**Streptomyces coelicolor tRNA (adenine(58)-N(1))-methyltransferase TrmI (SCO1651) [Q9RJ57]**

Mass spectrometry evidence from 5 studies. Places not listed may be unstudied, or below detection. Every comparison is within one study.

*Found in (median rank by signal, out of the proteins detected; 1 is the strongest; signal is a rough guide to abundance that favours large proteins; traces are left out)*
  cultured cells  no. 720 of 1900 (4 studies, 520 to 1100)

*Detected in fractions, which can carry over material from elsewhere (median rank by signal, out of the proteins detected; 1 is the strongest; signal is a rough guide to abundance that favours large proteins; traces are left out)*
  cultured cells, 70S ribosome fraction  no. 70 of 390 (1 study)

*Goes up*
  Streptomyces coelicolor colonies grown on SFM agar | strain 9H1A vs wild type | 1.5x (n=3)

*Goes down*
  70S ribosome fractions from Streptomyces coelicolor A3(2) wblC deletion mutant cells vs 70S ribosome fractions from wild-type Streptomyces coelicolor A3(2) cells | wblC deletion vs wild type, both treated with tetracycline | 2.5x (n=4)